## SAUSA300_0704, ABC transporter, ATP-binding protein in Staphylococcus aureus [A0A0H2XIP2]

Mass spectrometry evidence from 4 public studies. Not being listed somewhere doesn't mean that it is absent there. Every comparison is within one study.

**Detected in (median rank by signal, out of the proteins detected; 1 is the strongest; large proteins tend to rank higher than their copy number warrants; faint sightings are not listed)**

cultured cells: no. 1100 of 1700 (4 studies, 820 to 1300)

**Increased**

500 µM 2,2-dipyridyl (6 h) vs untreated — Staphylococcus aureus USA300 LAC wild-type cells grown in TSB — 1.5× (n=3)

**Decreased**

6 µM L15 (5 h) vs DMSO — Staphylococcus aureus USA300 Lac (JE2) cells — 2.1× (n=4)
16 h vs 3 h of growth — cells of Staphylococcus aureus USA300 LAC grown in TSB — 3.3× (n=4)